Oryza sativa Os09g0540600 protein (Os09g0540600)

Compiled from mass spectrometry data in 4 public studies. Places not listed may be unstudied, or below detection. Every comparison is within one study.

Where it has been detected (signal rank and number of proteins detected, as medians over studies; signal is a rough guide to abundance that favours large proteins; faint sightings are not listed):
  cultured cells  #1100 of 1900 (1 study)
  shoot  #2200 of 4300 (1 study)
  shoot (Oryza sativa with Rhizoctonia solani)  #2300 of 4300 (1 study)
  leaf  #3500 of 7700 (2 studies, 2700 to 4300)